# Equus caballus LRRN4CL (LRRN4 C-terminal like)

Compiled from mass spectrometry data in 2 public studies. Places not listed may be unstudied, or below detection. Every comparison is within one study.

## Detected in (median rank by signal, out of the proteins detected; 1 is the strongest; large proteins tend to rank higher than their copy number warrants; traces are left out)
superficial digital flexor tendon — #1800 of 4600 (1 study)
common digital extensor tendon — #1700 of 3800 (1 study)
myofibroblasts — #2200 of 3200 (1 study)
deep digital flexor tendon — #2700 of 3900 (1 study)

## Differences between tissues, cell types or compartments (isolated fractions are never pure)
Equus caballus | deep digital flexor tendon vs common digital extensor tendon | 2x lower (n=19)